# XP_003480386.1 (40S ribosomal protein S27-like) in Sus scrofa

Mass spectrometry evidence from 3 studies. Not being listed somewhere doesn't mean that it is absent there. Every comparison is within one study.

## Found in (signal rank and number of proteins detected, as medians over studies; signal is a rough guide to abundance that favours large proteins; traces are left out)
- muscle satellite cells; rank 730 of 2700 (1 study)
- heart; rank 720 of 1700 (1 study)
- skeletal muscle (thigh); rank 900 of 1700 (1 study)
- skeletal muscle (upper arm); rank 900 of 1600 (1 study)
- skeletal muscle; rank 1200 of 2100 (1 study)